Rattus norvegicus Alanine--glyoxylate aminotransferase 2, mitochondrial (Agxt2)

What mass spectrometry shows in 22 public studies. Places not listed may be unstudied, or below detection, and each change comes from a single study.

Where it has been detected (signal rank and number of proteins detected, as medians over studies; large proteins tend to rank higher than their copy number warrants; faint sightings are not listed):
kidney tubules | rank 52 of 5900 (1 study)
kidney | rank 46 of 4000 (6 studies, 21 to 71)
glomerulus | rank 82 of 6200 (1 study)
liver | rank 390 of 3000 (14 studies, middle half 190 to 490)
primary hepatocytes | rank 700 of 2200 (1 study)
urine | rank 860 of 1900 (1 study)
right ventricle | rank 2100 of 5300 (1 study)

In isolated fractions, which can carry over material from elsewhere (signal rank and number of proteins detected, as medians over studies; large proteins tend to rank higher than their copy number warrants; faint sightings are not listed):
juxtamedullary renal cortex, depleted of abundant proteins | rank 15 of 1500 (1 study)
outer renal cortex, depleted of abundant proteins | rank 17 of 1500 (1 study)
kidney, mitochondria | rank 48 of 810 (1 study)
liver, microsomes | rank 1200 of 5400 (1 study)

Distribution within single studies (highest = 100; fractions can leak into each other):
kidney 100, liver 20
kidney 100

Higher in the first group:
ZSF1 obese HFpEF vs WKY control [liver of rats]: 2.1-fold (n=5)

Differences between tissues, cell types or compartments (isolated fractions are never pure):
brain vs liver [Rattus norvegicus]: quantified only in liver (n=3)
kidney vs lung [Rattus norvegicus]: 32-fold higher (n=8, technical repeats)
kidney vs liver [Rattus norvegicus]: 4.2-fold higher (n=3)
tubules vs glomeruli, after ex vivo perifusion [Rattus norvegicus]: 2.8-fold higher (n=3)
lung vs kidney [Rattus norvegicus]: quantified only in kidney (n=4)
testis vs liver [Rattus norvegicus]: quantified only in liver (n=3)